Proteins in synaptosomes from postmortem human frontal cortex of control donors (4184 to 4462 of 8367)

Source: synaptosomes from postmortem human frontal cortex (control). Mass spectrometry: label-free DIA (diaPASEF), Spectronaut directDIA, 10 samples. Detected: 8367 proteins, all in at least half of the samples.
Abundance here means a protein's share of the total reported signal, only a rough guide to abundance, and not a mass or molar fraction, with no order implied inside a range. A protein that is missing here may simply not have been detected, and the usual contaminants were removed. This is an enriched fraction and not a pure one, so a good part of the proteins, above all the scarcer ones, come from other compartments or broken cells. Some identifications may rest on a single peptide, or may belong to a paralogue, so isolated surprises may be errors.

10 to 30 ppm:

| gene name | protein id | name | annotated in |
| --- | --- | --- | --- |
| A2ML1 | A8K2U0 | Alpha-2-macroglobulin-like protein 1 | secreted |
| ABCC5 | O15440 | ATP-binding cassette sub-family C member 5 | basolateral cell membrane and Golgi |
| ACHE | P22303 | Acetylcholinesterase | synapse and secreted |
| ACOX3 | O15254 | Peroxisomal acyl-coenzyme A oxidase 3 | peroxisome |
| ACTL6A | O96019 | Actin-like protein 6A | nucleus |
| ADAR | P55265 | Double-stranded RNA-specific adenosine deaminase | cytoplasm and nucleus |
| ADCY9 | O60503 | Adenylate cyclase type 9 | cell membrane |
| ADISSP | Q9GZN8 | Adipose-secreted signaling protein | secreted |
| ADNP | Q9H2P0 | Activity-dependent neuroprotector homeobox protein | nucleus and chromosome |
| ADPRHL1 | Q8NDY3 | Inactive ADP-ribosyltransferase ARH2 | cytoplasm and myofibril |
| AFF4 | Q9UHB7 | AF4/FMR2 family member 4 | nucleus and chromosome |
| AIG1 | Q9NVV5 | Androgen-induced gene 1 protein | cell membrane |
| ALDH3B1 | P43353 | Aldehyde dehydrogenase family 3 member B1 | cell membrane |
| ALPL | P05186 | Alkaline phosphatase, tissue-nonspecific isozyme | cell membrane and extracellular vesicle membrane |
| ANLN | Q9NQW6 | Anillin | nucleus and cytoplasm |
| ANO8 | Q9HCE9 | Anoctamin-8 | cell membrane |
| APIP | Q96GX9 | Methylthioribulose-1-phosphate dehydratase | cytoplasm |
| APOB | P04114 | Apolipoprotein B-100 | cytoplasm and secreted |
| APPL2 | Q8NEU8 | DCC-interacting protein 13-beta | early endosome membrane and nucleus |
| ARFGAP3 | Q9NP61 | ADP-ribosylation factor GTPase-activating protein 3 | cytoplasm and Golgi |
| ARHGEF4 | Q9NR80 | Rho guanine nucleotide exchange factor 4 | cytoplasm and cell projection |
| ARMC6 | Q6NXE6 | Armadillo repeat-containing protein 6 |  |
| ATG2B | Q96BY7 | Autophagy-related protein 2 homolog B | preautophagosomal structure membrane and lipid droplet |
| ATP13A2 | Q9NQ11 | Polyamine-transporting ATPase 13A2 | lysosome and late endosome membrane |
| ATXN2 | Q99700 | Ataxin-2 | cytoplasm |
| AZI2 | Q9H6S1 | 5-azacytidine-induced protein 2 | cytoplasm |
| BAALC | Q8WXS3 | Brain and acute leukemia cytoplasmic protein | cytoplasm and synapse |
| BCL2L1 | Q07817 | Bcl-2-like protein 1 | mitochondrion and cytoplasmic vesicle |
| BCS1L | Q9Y276 | Mitochondrial chaperone BCS1 | mitochondrion |
| BLOC1S1 | P78537 | Biogenesis of lysosome-related organelles complex 1 subunit 1 | mitochondrion and cytoplasm |
| BLTP3B | A0JNW5 | Bridge-like lipid transfer protein family member 3B | cytoplasm and cytosol |
| BORCS7 | Q96B45 | BLOC-1-related complex subunit 7 | lysosome |
| BZW1 | Q7L1Q6 | eIF5-mimic protein 2 |  |
| C1QL3 | Q5VWW1 | Complement C1q-like protein 3 | secreted |
| CACNA1A | O00555 | Voltage-dependent P/Q-type calcium channel subunit alpha-1A | cell membrane |
| CACNB2 | Q08289 | Voltage-dependent L-type calcium channel subunit beta-2 | cell membrane and sarcolemma |
| CALB2 | P22676 | Calretinin | synapse and cell projection |
| CAMK1 | Q14012 | Calcium/calmodulin-dependent protein kinase type 1 | cytoplasm and nucleus |
| CAMK1G | Q96NX5 | Calcium/calmodulin-dependent protein kinase type 1G | cytoplasm and Golgi |
| CARD19 | Q96LW7 | Caspase recruitment domain-containing protein 19 | nucleus and endoplasmic reticulum |
| CBARP | Q8N350 | Voltage-dependent calcium channel beta subunit-associated regulatory protein | cytoplasmic vesicle and secretory vesicle |
| CBX3 | Q13185 | Chromobox protein homolog 3 | nucleus |
| CCDC136 | Q96JN2 | Coiled-coil domain-containing protein 136 | cytoplasmic vesicle and secretory vesicle |
| CCDC90B | Q9GZT6 | Coiled-coil domain-containing protein 90B, mitochondrial | mitochondrion |
| CCN2 | P29279 | CCN family member 2 | secreted and extracellular space |
| CD55 | P08174 | Complement decay-accelerating factor | cell membrane and secreted |
| CDC16 | Q13042 | Cell division cycle protein 16 homolog | cytoplasm and cytoskeleton |
| CDK17 | Q00537 | Cyclin-dependent kinase 17 |  |
| CDK2AP1/CDK2AP2 | O14519 | Cyclin-dependent kinase 2-associated protein 1 | nucleus and chromosome |
| CHGA | P10645 | Chromogranin-A | secreted and cytoplasmic vesicle |
| CHPT1 | Q8WUD6 | Cholinephosphotransferase 1 | Golgi |
| CLCN6 | P51797 | H(+)/Cl(-) exchange transporter 6 | late endosome membrane |
| CLIC1 | O00299 | Chloride intracellular channel protein 1 | nucleus and cytoplasm |
| CLPP | Q16740 | ATP-dependent Clp protease proteolytic subunit, mitochondrial | mitochondrion |
| CNNM1 | Q9NRU3 | Metal transporter CNNM1 | cell membrane |
| CNOT9 | Q92600 | CCR4-NOT transcription complex subunit 9 | nucleus and cytoplasm |
| COG5 | Q9UP83 | Conserved oligomeric Golgi complex subunit 5 | cytoplasm and cytosol |
| COLGALT2 | Q8IYK4 | Procollagen galactosyltransferase 2 | endoplasmic reticulum |
| COMMD1 | Q8N668 | COMM domain-containing protein 1 | nucleus and cytoplasm |
| COMMD5 | Q9GZQ3 | COMM domain-containing protein 5 | cytoplasm and nucleus |
| CORIN | Q9Y5Q5 | Atrial natriuretic peptide-converting enzyme | cell membrane and secreted |
| COX19 | Q49B96 | Cytochrome c oxidase assembly protein COX19 | cytoplasm and cytosol |
| CPNE9 | Q8IYJ1 | Copine-9 |  |
| CTSF | Q9UBX1 | Cathepsin F | lysosome |
| CUL4A | Q13619 | Cullin-4A |  |
| CUL9 | Q8IWT3 | Cullin-9 | cytoplasm |
| DDX19A | Q9NUU7 | ATP-dependent RNA helicase DDX19A | cytoplasm and nucleus |
| DDX24 | Q9GZR7 | ATP-dependent RNA helicase DDX24 | cytoplasm and nucleus |
| DENND4B | O75064 | DENN domain-containing protein 4B | Golgi |
| DGKI | O75912 | Diacylglycerol kinase iota | cell projection and axon |
| DHX29 | Q7Z478 | ATP-dependent RNA helicase DHX29 | cytoplasm |
| DNAI7 | Q6TDU7 | Dynein axonemal intermediate chain 7 | cell projection and cilium |
| DNAJB5 | O75953 | DnaJ homolog subfamily B member 5 |  |
| DOCK9 | Q9BZ29 | Dedicator of cytokinesis protein 9 | endomembrane system |
| EFEMP1 | Q12805 | EGF-containing fibulin-like extracellular matrix protein 1 | secreted and extracellular space |
| ENDOG | Q14249 | Endonuclease G, mitochondrial | mitochondrion |
| EPHB2 | P29323 | Ephrin type-B receptor 2 | cell membrane and cell projection |
| ERH | P84090 | Enhancer of rudimentary homolog | nucleus |
| ERMP1 | Q7Z2K6 | Endoplasmic reticulum metallopeptidase 1 | endoplasmic reticulum |
| F13A1 | P00488 | Coagulation factor XIII A chain | cytoplasm and secreted |
| FAHD2B | Q6P2I3 | Oxaloacetate tautomerase FAHD2B, mitochondrial | mitochondrion |
| FAM117B | Q6P1L5 | Protein FAM117B |  |
| FAM221A | A4D161 | Protein FAM221A |  |
| FARS2 | O95363 | Phenylalanine--tRNA ligase, mitochondrial | mitochondrion |
| FBXO6 | Q9NRD1 | F-box only protein 6 | cytoplasm |
| FNBP1L | Q5T0N5 | Formin-binding protein 1-like | cytoplasm and cytoskeleton |
| FRA10AC1 | Q70Z53 | Protein FRA10AC1 | nucleus |
| G6PC3 | Q9BUM1 | Glucose-6-phosphatase 3 | endoplasmic reticulum |
| GABRA2 | P47869 | Gamma-aminobutyric acid receptor subunit alpha-2 | postsynaptic cell membrane and cell membrane |
| GABRB1 | P18505 | Gamma-aminobutyric acid receptor subunit beta-1 | postsynaptic cell membrane and cell membrane |
| GAN | Q9H2C0 | Gigaxonin | cytoplasm and cytoskeleton |
| GAR1 | Q9NY12 | H/ACA ribonucleoprotein complex subunit 1 | nucleus and nucleolus |
| GCAT | O75600 | 2-amino-3-ketobutyrate coenzyme A ligase, mitochondrial | mitochondrion and nucleus |
| GLB1 | P16278 | Beta-galactosidase | lysosome and cytoplasm |
| GM2A | P17900 | Ganglioside GM2 activator | lysosome |
| GMPR | P36959 | GMP reductase 1 |  |
| GNPAT | O15228 | Dihydroxyacetone phosphate acyltransferase | peroxisome |
| GPR26 | Q8NDV2 | G-protein coupled receptor 26 | cell membrane |
| GRAMD4 | Q6IC98 | GRAM domain-containing protein 4 | mitochondrion and endoplasmic reticulum |
| GRID1 | Q9ULK0 | Glutamate receptor ionotropic, delta-1 | postsynaptic cell membrane |
| GRM1 | Q13255 | Metabotropic glutamate receptor 1 | cell membrane and postsynaptic cell membrane |
| GSTA4 | O15217 | Glutathione S-transferase A4 | cytoplasm |
| HBS1L | Q9Y450 | HBS1-like protein | cytoplasm |
| HLA-DRA | P01903 | HLA class II histocompatibility antigen, DR alpha chain | cell membrane and endoplasmic reticulum |
| HS6ST1 | O60243 | Heparan-sulfate 6-O-sulfotransferase 1 | membrane |
| HSCB | Q8IWL3 | Iron-sulfur cluster co-chaperone protein HscB | cytoplasm and mitochondrion |
| ICA1L | Q8NDH6 | Islet cell autoantigen 1-like protein |  |
| IFIT5 | Q13325 | Interferon-induced protein with tetratricopeptide repeats 5 | cell projection and ruffle membrane |
| IGFBP7 | Q16270 | Insulin-like growth factor-binding protein 7 | secreted |
| IGHV3-30/IGHV3-30-5 | P01768 | Immunoglobulin heavy variable 3-30 | secreted and cell membrane |
| INPP5J | Q15735 | Phosphatidylinositol 4,5-bisphosphate 5-phosphatase A | cytoplasm |
| IP6K1 | Q92551 | Inositol hexakisphosphate kinase 1 | cytoplasm and nucleus |
| IPO8 | O15397 | Importin-8 | cytoplasm and nucleus |
| JAM3 | Q9BX67 | Junctional adhesion molecule C | cell membrane and cell junction |
| KCNA4 | P22459 | Potassium voltage-gated channel subfamily A member 4 | cell membrane and cell projection |
| KCNAB1 | Q14722 | Voltage-gated potassium channel subunit beta-1 | cytoplasm and membrane |
| KCND2 | Q9NZV8 | A-type voltage-gated potassium channel KCND2 | cell membrane and cell projection |
| KCNQ2 | O43526 | Potassium voltage-gated channel subfamily KQT member 2 | cell membrane |
| KDELR1 | P24390 | ER lumen protein-retaining receptor 1 | Golgi and cytoplasmic vesicle |
| KRT19 | P08727 | Keratin, type I cytoskeletal 19 |  |
| LEMD3 | Q9Y2U8 | Inner nuclear membrane protein Man1 | nucleus |
| LENG1 | Q96BZ8 | Leukocyte receptor cluster member 1 |  |
| LMF2 | Q9BU23 | Lipase maturation factor 2 | endoplasmic reticulum |
| LRFN2 | Q9ULH4 | Leucine-rich repeat and fibronectin type-III domain-containing protein 2 | membrane and synapse |
| LRRC28 | Q86X40 | Leucine-rich repeat-containing protein 28 |  |
| LRRC4B | Q9NT99 | Leucine-rich repeat-containing protein 4B | membrane and presynaptic cell membrane |
| LRRC8C | Q8TDW0 | Volume-regulated anion channel subunit LRRC8C | cell membrane and endoplasmic reticulum |
| LRRK1 | Q38SD2 | Leucine-rich repeat serine/threonine-protein kinase 1 | cytoplasm and cell membrane |
| LSG1 | Q9H089 | Large subunit GTPase 1 homolog | cytoplasm and endoplasmic reticulum |
| LYRM2 | Q9NU23 | LYR motif-containing protein 2 | mitochondrion |
| MAP2K5 | Q13163 | Dual specificity mitogen-activated protein kinase kinase 5 |  |
| MAP2K6 | P52564 | Dual specificity mitogen-activated protein kinase kinase 6 | nucleus and cytoplasm |
| MAP3K4 | Q9Y6R4 | Mitogen-activated protein kinase kinase kinase 4 | cytoplasm and perinuclear region |
| MARK4 | Q96L34 | MAP/microtubule affinity-regulating kinase 4 | cytoplasm and cytoskeleton |
| MELTF | P08582 | Melanotransferrin | cell membrane |
| MKRN2 | Q9H000 | E3 ubiquitin-protein ligase makorin-2 | cytoplasm and nucleus |
| MMS19 | Q96T76 | MMS19 nucleotide excision repair protein homolog | nucleus and cytoplasm |
| MOAP1 | Q96BY2 | Modulator of apoptosis 1 | cytoplasm and cytosol |
| MRC1 | P22897 | Macrophage mannose receptor 1 | endosome membrane and cell membrane |
| MRC2 | Q9UBG0 | C-type mannose receptor 2 | membrane |
| MRPL11 | Q9Y3B7 | Large ribosomal subunit protein uL11m | mitochondrion |
| MRPL16 | Q9NX20 | Large ribosomal subunit protein uL16m | mitochondrion |
| MRPL28 | Q13084 | Large ribosomal subunit protein bL28m | mitochondrion |
| MRPL34 | Q9BQ48 | Large ribosomal subunit protein bL34m | mitochondrion |
| MRPS14 | O60783 | Small ribosomal subunit protein uS14m | mitochondrion |
| MRPS2 | Q9Y399 | Small ribosomal subunit protein uS2m | mitochondrion |
| MTM1 | Q13496 | Myotubularin | cytoplasm and cell membrane |
| MTPN | P58546 | Myotrophin | cytoplasm and nucleus |
| MUSTN1 | Q8IVN3 | Musculoskeletal embryonic nuclear protein 1 | nucleus and cytoplasm |
| MX1 | P20591 | Interferon-induced GTP-binding protein Mx1 | cytoplasm and endoplasmic reticulum |
| NAA50 | Q9GZZ1 | N-alpha-acetyltransferase 50 | cytoplasm and nucleus |
| NAT14 | Q8WUY8 | Probable N-acetyltransferase 14 | membrane |
| NAV1 | Q8NEY1 | Neuron navigator 1 | cytoplasm and cytoskeleton |
| NCOA5 | Q9HCD5 | Nuclear receptor coactivator 5 | nucleus |
| NDUFAF1 | Q9Y375 | Complex I intermediate-associated protein 30, mitochondrial | mitochondrion |
| NEURL4 | Q96JN8 | Neuralized-like protein 4 | cytoplasm and cytoskeleton |
| NGLY1 | Q96IV0 | Peptide-N(4)-(N-acetyl-beta-glucosaminyl)asparagine amidase | cytoplasm |
| NMT2 | O60551 | Glycylpeptide N-tetradecanoyltransferase 2 | cytoplasm and membrane |
| NOA1 | Q8NC60 | Nitric oxide-associated protein 1 | mitochondrion |
| NPL | Q9BXD5 | N-acetylneuraminate lyase | cytoplasm |
| NPY | P01303 | Pro-neuropeptide Y | secreted and cytoplasmic vesicle |
| NT5C1A | Q9BXI3 | Cytosolic 5'-nucleotidase 1A | cytoplasm |
| NUDT16 | Q96DE0 | U8 snoRNA-decapping enzyme | nucleus and nucleoplasm |
| NUDT5 | Q9UKK9 | ADP-sugar pyrophosphatase | nucleus |
| OGFR | Q9NZT2 | Opioid growth factor receptor | cytoplasm and nucleus |
| ORM1 | P02763 | Alpha-1-acid glycoprotein 1 | secreted |
| PALS1 | Q8N3R9 | Protein PALS1 | Golgi and cell membrane |
| PARL | Q9H300 | Presenilin-associated rhomboid-like protein, mitochondrial | mitochondrion and nucleus |
| PCDH10 | Q9P2E7 | Protocadherin-10 | cell membrane |
| PCNP | Q8WW12 | PEST proteolytic signal-containing nuclear protein | nucleus |
| PDCD4 | Q53EL6 | Programmed cell death protein 4 | nucleus and cytoplasm |
| PDLIM2 | Q96JY6 | PDZ and LIM domain protein 2 | cytoplasm and nucleus |
| PEX3 | P56589 | Peroxisomal biogenesis factor 3 | peroxisome |
| PGAM2 | P15259 | Phosphoglycerate mutase 2 |  |
| PHKA1 | P46020 | Phosphorylase b kinase regulatory subunit alpha, skeletal muscle isoform | cell membrane |
| PHLDB1 | Q86UU1 | Pleckstrin homology-like domain family B member 1 |  |
| PIGH | Q14442 | Phosphatidylinositol N-acetylglucosaminyltransferase subunit H | cytoplasm |
| PIK3CA | P42336 | Phosphatidylinositol 4,5-bisphosphate 3-kinase catalytic subunit alpha isoform |  |
| PKN2 | Q16513 | Serine/threonine-protein kinase N2 | cytoplasm and nucleus |
| PLPP1 | O14494 | Phospholipid phosphatase 1 | cell membrane and apical cell membrane |
| PLPP6 | Q8IY26 | Polyisoprenoid diphosphate/phosphate phosphohydrolase PLPP6 | endoplasmic reticulum and nucleus |
| PLXNA2 | O75051 | Plexin-A2 | cell membrane |
| POFUT1 | Q9H488 | GDP-fucose protein O-fucosyltransferase 1 | endoplasmic reticulum |
| PORCN | Q9H237 | Protein-serine O-palmitoleoyltransferase porcupine | endoplasmic reticulum |
| PPARGC1B | Q86YN6 | Peroxisome proliferator-activated receptor gamma coactivator 1-beta | nucleus |
| PPIP5K2 | O43314 | Inositol hexakisphosphate and diphosphoinositol-pentakisphosphate kinase 2 | cytoplasm and cytosol |
| PPP4R4 | Q6NUP7 | Serine/threonine-protein phosphatase 4 regulatory subunit 4 | cytoplasm |
| PRKN | O60260 | E3 ubiquitin-protein ligase parkin | cytoplasm and cytosol |
| PRR18 | Q8N4B5 | Proline-rich protein 18 |  |
| PSPH | P78330 | Phosphoserine phosphatase | cytoplasm and cytosol |
| PTBP1 | P26599 | Polypyrimidine tract-binding protein 1 | nucleus |
| PTBP3 | O95758 | Polypyrimidine tract-binding protein 3 |  |
| PTPN3 | P26045 | Tyrosine-protein phosphatase non-receptor type 3 | cell membrane and cytoplasm |
| PUS1 | Q9Y606 | Pseudouridylate synthase 1 homolog | mitochondrion and nucleus |
| QNG1 | Q5T6V5 | Queuosine 5'-phosphate N-glycosylase/hydrolase |  |
| RAPGEF1 | Q13905 | Rap guanine nucleotide exchange factor 1 | early endosome |
| RBBP7 | Q16576 | Histone-binding protein RBBP7 | nucleus |
| RBBP9 | O75884 | Serine hydrolase RBBP9 |  |
| RBFOX3 | A6NFN3 | RNA binding protein fox-1 homolog 3 | nucleus and cytoplasm |
| RHAG | Q02094 | Ammonium transporter Rh type A | membrane |
| RNF126 | Q9BV68 | E3 ubiquitin-protein ligase RNF126 | cytoplasm and nucleus |
| ROBO2 | Q9HCK4 | Roundabout homolog 2 | membrane |
| RP2 | O75695 | Protein XRP2 | cell membrane and cell projection |
| S1PR1 | P21453 | Sphingosine 1-phosphate receptor 1 | cell membrane and endosome |
| SAFB2 | Q14151 | Scaffold attachment factor B2 | cytoplasm and nucleus |
| SAMD12 | Q8N8I0 | Sterile alpha motif domain-containing protein 12 |  |
| SCARB1 | Q8WTV0 | Scavenger receptor class B member 1 | cell membrane and membrane |
| SCLY | Q96I15 | Selenocysteine lyase | cytoplasm and cytosol |
| SCN8A | Q9UQD0 | Sodium channel protein type 8 subunit alpha | cell membrane and cell projection |
| SEC22A | Q96IW7 | Vesicle-trafficking protein SEC22a | endoplasmic reticulum |
| SEC23IP | Q9Y6Y8 | SEC23-interacting protein | cytoplasmic vesicle and copii-coated vesicle membrane |
| SELENOF | O60613 | Selenoprotein F | endoplasmic reticulum |
| SELENOO | Q9BVL4 | Protein adenylyltransferase SelO, mitochondrial | mitochondrion |
| SEMA6B | Q9H3T3 | Semaphorin-6B | cell membrane |
| SENP8 | Q96LD8 | Sentrin-specific protease 8 |  |
| SERPINB1 | P30740 | Leukocyte elastase inhibitor | secreted and cytoplasm |
| SETD3 | Q86TU7 | Actin-histidine N-methyltransferase | cytoplasm and nucleus |
| SETD7 | Q8WTS6 | Histone-lysine N-methyltransferase SETD7 | nucleus and chromosome |
| SF3B6 | Q9Y3B4 | Splicing factor 3B subunit 6 | nucleus |
| SGSH | P51688 | N-sulphoglucosamine sulphohydrolase | lysosome |
| SHMT1 | P34896 | Serine hydroxymethyltransferase, cytosolic | cytoplasm |
| SHPK | Q9UHJ6 | Sedoheptulokinase | cytoplasm |
| SLC25A42 | Q86VD7 | Mitochondrial coenzyme A transporter SLC25A42 | mitochondrion |
| SLC4A8 | Q2Y0W8 | Electroneutral sodium bicarbonate exchanger 1 | apical cell membrane and basolateral cell membrane |
| SMARCC2 | Q8TAQ2 | SWI/SNF complex subunit SMARCC2 | nucleus |
| SMIM11 | P58511 | Small integral membrane protein 11 | membrane |
| SNRNP40 | Q96DI7 | U5 small nuclear ribonucleoprotein 40 kDa protein | nucleus |
| SNRPF | P62306 | Small nuclear ribonucleoprotein F | cytoplasm and cytosol |
| SNX11 | Q9Y5W9 | Sorting nexin-11 | cell membrane and endosome |
| SPOCK1 | Q08629 | Testican-1 | secreted and extracellular space |
| SPON1 | Q9HCB6 | Spondin-1 | secreted and extracellular space |
| SRPRA | P08240 | Signal recognition particle receptor subunit alpha | endoplasmic reticulum |
| SRRT | Q9BXP5 | Serrate RNA effector molecule homolog | nucleus and nucleoplasm |
| STAC2 | Q6ZMT1 | SH3 and cysteine-rich domain-containing protein 2 | cytoplasm and cytosol |
| STK11IP | Q8N1F8 | Serine/threonine-protein kinase 11-interacting protein | cytoplasm |
| STRN3 | Q13033 | Striatin-3 | cytoplasm and membrane |
| STS | P08842 | Steryl-sulfatase | cytoplasmic vesicle and secretory vesicle |
| SUPT4H1 | P63272 | Transcription elongation factor SPT4 | nucleus |
| SYTL2 | Q9HCH5 | Synaptotagmin-like protein 2 | cytoplasm and cell membrane |
| TACC1 | O75410 | Transforming acidic coiled-coil-containing protein 1 | cytoplasm and nucleus |
| TAOK3 | Q9H2K8 | Serine/threonine-protein kinase TAO3 | cytoplasm and cell membrane |
| TDRKH | Q9Y2W6 | Tudor and KH domain-containing protein | cytoplasm and mitochondrion |
| THSD7A | Q9UPZ6 | Thrombospondin type-1 domain-containing protein 7A | cell membrane and cell projection |
| TIMM10B | Q9Y5J6 | Mitochondrial import inner membrane translocase subunit Tim10 B | mitochondrion |
| TIMP2 | P16035 | Metalloproteinase inhibitor 2 | secreted |
| TMED5 | Q9Y3A6 | Transmembrane emp24 domain-containing protein 5 | endoplasmic reticulum and Golgi |
| TMEM14C | Q9P0S9 | Transmembrane protein 14C | mitochondrion |
| TMEM186 | Q96B77 | Transmembrane protein 186 | mitochondrion |
| TMEM254 | Q8TBM7 | Transmembrane protein 254 | membrane |
| TMEM258 | P61165 | Dolichyl-diphosphooligosaccharide--protein glycosyltransferase subunit TMEM258 | membrane and endoplasmic reticulum |
| TMEM41B | Q5BJD5 | Transmembrane protein 41B | endoplasmic reticulum and endomembrane system |
| TMEM63B | Q5T3F8 | Mechanosensitive cation channel TMEM63B | cell membrane and endoplasmic reticulum |
| TNFAIP8 | O95379 | Tumor necrosis factor alpha-induced protein 8 | cytoplasm |
| TOMM34 | Q15785 | Mitochondrial import receptor subunit TOM34 | cytoplasm and mitochondrion |
| TOP1 | P11387 | DNA topoisomerase 1 | nucleus and nucleolus |
| TOP2B | Q02880 | DNA topoisomerase 2-beta | nucleus and nucleolus |
| TPBG | Q13641 | Trophoblast glycoprotein | cell membrane |
| TPD52L1 | Q16890 | Tumor protein D53 |  |
| TRAPPC14 | Q8WVR3 | Trafficking protein particle complex subunit 14 | cytoplasm and cytoskeleton |
| TRIM28 | Q13263 | Transcription intermediary factor 1-beta | nucleus |
| TRIP11 | Q15643 | Thyroid receptor-interacting protein 11 | Golgi and cytoplasm |
| TRPM3 | Q9HCF6 | Transient receptor potential cation channel subfamily M member 3 | cell membrane |
| TSPAN13 | O95857 | Tetraspanin-13 | membrane |
| TSR2 | Q969E8 | Pre-rRNA-processing protein TSR2 homolog |  |
| U2SURP | O15042 | U2 snRNP-associated SURP motif-containing protein | nucleus |
| UBE2F | Q969M7 | NEDD8-conjugating enzyme UBE2F |  |
| URB1 | O60287 | Nucleolar pre-ribosomal-associated protein 1 | nucleus and nucleolus |
| USP32 | Q8NFA0 | Ubiquitin carboxyl-terminal hydrolase 32 | Golgi |
| UTRN | P46939 | Utrophin | postsynaptic cell membrane and cytoplasm |
| VPS8 | Q8N3P4 | Vacuolar protein sorting-associated protein 8 homolog | early endosome |
| VSIR | Q9H7M9 | V-type immunoglobulin domain-containing suppressor of T-cell activation | cell membrane |
| WASHC5 | Q12768 | WASH complex subunit 5 | cytoplasm and cytosol |
| WDR41 | Q9HAD4 | WD repeat-containing protein 41 | cytoplasm |
| WDR5 | P61964 | WD repeat-containing protein 5 | nucleus |
| YBX3 | P16989 | Y-box-binding protein 3 | cytoplasm and nucleus |
| YIF1B | Q5BJH7 | Protein YIF1B | endoplasmic reticulum and Golgi |
| YME1L1 | Q96TA2 | ATP-dependent zinc metalloprotease YME1L1 | mitochondrion |
| ZCCHC17 | Q9NP64 | Zinc finger CCHC domain-containing protein 17 | nucleus and nucleolus |
| ZFAND1 | Q8TCF1 | AN1-type zinc finger protein 1 | cytoplasm and stress granule |